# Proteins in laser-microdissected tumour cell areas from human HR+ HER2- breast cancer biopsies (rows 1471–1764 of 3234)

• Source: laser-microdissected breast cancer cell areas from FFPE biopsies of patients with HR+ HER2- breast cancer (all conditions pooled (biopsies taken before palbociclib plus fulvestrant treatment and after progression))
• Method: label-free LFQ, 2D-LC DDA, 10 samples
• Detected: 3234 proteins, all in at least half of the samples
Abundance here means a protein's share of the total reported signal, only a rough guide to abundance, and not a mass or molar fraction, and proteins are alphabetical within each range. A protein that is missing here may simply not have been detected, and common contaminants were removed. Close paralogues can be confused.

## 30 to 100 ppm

• ABCF3
• ACAD9
• ACO1
• ACOT9
• ACSS1
• ADD3
• AFG3L2
• AIP
• AK4
• AKR1B1
• ALDH1B1
• ALDH5A1
• AP3D1
• APOB
• APPL1
• ARF5
• ARFGEF1
• ARHGEF1
• ARHGEF17
• ATP13A1
• ATP1B3
• ATP2B4
• ATXN2L
• BAZ1B
• BCL2L13
• BDH1
• BSG
• C1QB
• C9
• CASK
• CBX5
• CDS2
• CEP350
• CGN
• CHMP4A
• CHMP4B
• CHP1
• CHTOP
• CKAP5
• CLIC4
• CLINT1
• CLPP
• CNP
• COA3
• COLGALT1
• COPG2
• COPS2
• CPD
• CPSF7
• CSDE1
• CSNK1A1/CSNK1A1L
• CSRP2
• CSTF2T
• CTSA
• CTSG
• CTSZ
• DAP3
• DDX18
• DDX19A/DDX19B
• DDX39A
• DIAPH1
• DNAJA2
• DUSP23
• DUSP3
• DYNC1I2
• EFHD2
• EIF2A
• EIF3K
• EIF5
• EPB41L2
• EPCAM
• ERO1A
• F11R
• FAH
• FAHD1
• FHL1
• FNTA
• FTSJ3
• GAK
• GARS1
• GCDH
• GGH
• GGT5
• GLB1
• GLMN
• GNG12
• GNL3
• GOLGA2
• GPS1
• GRIPAP1
• GRPEL1
• GRSF1
• HAGH
• HCFC1
• HDGFL2
• HMGCS2
• HNRNPLL
• HS1BP3
• HSP90AB4P
• IPO4
• IPO9
• IRF2BP2
• JPT1
• KGD4
• KLC1
• KPNA2
• KRAS
• LAMP1
• LAMTOR1
• LIMS1
• LNPK
• LRP1
• LSP1
• M6PR
• MACF1
• MACROH2A2
• MAOB
• MAP1B
• MAP1S
• MAPT
• MAVS
• MBOAT7
• MCM4
• MCM5
• MCM7
• MECP2
• MGST3
• MIX23
• MKI67
• MRPL13
• MRPL39
• MRPL49
• MRPS7
• MSH2
• MSH6
• MSI2
• MXRA5
• MYDGF
• MZB1
• NAA15
• NASP
• NCBP1
• NCSTN
• NDUFA8
• NDUFS4
• NDUFS5
• NHERF2
• NIPSNAP3A
• NIT1
• NMT1
• NOP2
• NUDT5
• NUP98
• OAS2
• OXCT1
• PAFAH1B1
• PARVA
• PAXX
• PBDC1
• PC
• PCCB
• PCNP
• PDCD5
• PFDN4
• PICALM
• PLOD1
• PLOD3
• PMPCB
• POLDIP2
• POLR1C
• POLR2E
• PPCS
• PPM1A
• PPP3CA
• PRKACA
• PRKAR1A
• PRKRA
• PRMT5
• PSMD14
• PSMD9
• PTGR1
• PTK7
• PTRH2
• PXDN
• PYCR2
• PYM1
• RAB11FIP1
• RAB3GAP2
• RAB5B
• RABL6
• RBM25
• RBM47
• RELA
• RMDN1
• ROCK2
• RPA1
• RPL28
• RPL35
• RPL36AL/RPL36A
• RRAS
• RSU1
• SAE1
• SART3
• SBDS
• SDC1
• SEPHS1
• SF3B4
• SGTA
• SH3GL1
• SH3GLB2
• SMU1
• SNAP23
• SNX27
• SPTLC1
• SRM
• SRSF11
• STIM1
• STK3
• STK4
• STUB1
• STXBP2
• SUCLA2
• SUMF2
• SUPT6H
• SYNGR2
• SYNJ2BP
• TACO1
• TBL1XR1
• THSD4
• TIMM44
• TIMM8A
• TMEM165
• TOLLIP
• TOMM34
• TOMM40
• TRAPPC3
• TRIP11
• TRMT10C
• TSPAN13
• TWF1
• U2SURP
• UBA6
• UCHL5
• UFC1
• UFM1
• UNC45A
• USP39
• VAMP3
• VASP
• VPS13D
• VPS4B
• VTI1B
• VWA1
• WASF2
• YARS1
• YKT6
• ZFHX4/ZFHX3
• ZFR
• ZNF638
• ZNRD2

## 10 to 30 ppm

• A1BG
• ACOT13
• ASL
• BCAS2
• BRIX1
• CDK5RAP3
• CRABP1
• CRAT
• CUL4A
• DIMT1
• DTYMK
• ELAPOR1
• FAM3C
• HDHD3
• HDHD5
• LIG3
• MCM6
• MCTS1
• MOB1A/MOB1B
• MRPS22
• MTA2
• NLN
• NOLC1
• NPC2
• PDCD10
• POLR2B
• PPP2R5D
• PSMD7
• RAE1
• SMARCE1
• SNW1
• SNX3
• SPAG9
• TXLNA